**Macaca mulatta E2 ubiquitin-conjugating enzyme (UBE2N)**

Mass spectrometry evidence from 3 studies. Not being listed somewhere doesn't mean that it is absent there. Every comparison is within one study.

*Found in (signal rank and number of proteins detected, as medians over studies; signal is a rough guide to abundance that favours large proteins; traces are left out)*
  spleen  no. 140 of 6400 (1 study)
  hypothalamus  no. 150 of 6100 (1 study)
  pituitary gland  no. 170 of 7200 (1 study)
  superior temporal gyrus  no. 160 of 6000 (1 study)
  hippocampus  no. 180 of 5800 (1 study)
  supramarginal gyrus  no. 190 of 6200 (1 study)
  frontal pole  no. 190 of 6000 (1 study)
  thymus  no. 220 of 6800 (1 study)
  fallopian tube  no. 220 of 6400 (1 study)
  cecum  no. 240 of 6500 (1 study)
  uterus  no. 220 of 4800 (1 study)
  adrenal gland  no. 290 of 7100 (1 study)
  stomach  no. 290 of 6600 (1 study)
  ovary  no. 240 of 4400 (1 study)
  lung  no. 290 of 6200 (1 study)
  femoral artery  no. 250 of 3500 (1 study)
  entorhinal cortex  no. 160 of 1300 (1 study)
  ileocecum  no. 320 of 5300 (1 study)
  skin of back  no. 330 of 5300 (1 study)
  aortic arch  no. 320 of 4800 (1 study)
  carotid artery  no. 310 of 4500 (1 study)
  primary visual cortex  no. 170 of 1200 (1 study)
  pancreas  no. 380 of 5300 (1 study)
  duodenum  no. 410 of 5900 (1 study)
  femoral vein  no. 320 of 3300 (1 study)
  skeletal muscle  no. 250 of 2000 (1 study)
  kidney  no. 430 of 5900 (1 study)
  heart  no. 340 of 3300 (1 study)
  facial skin  no. 420 of 3400 (1 study)
  dorsolateral prefrontal cortex  no. 260 of 1100 (1 study)
  thyroid gland  no. 590 of 5000 (1 study)
  liver  no. 640 of 4900 (1 study)
  seminal plasma  no. 710 of 1600 (1 study)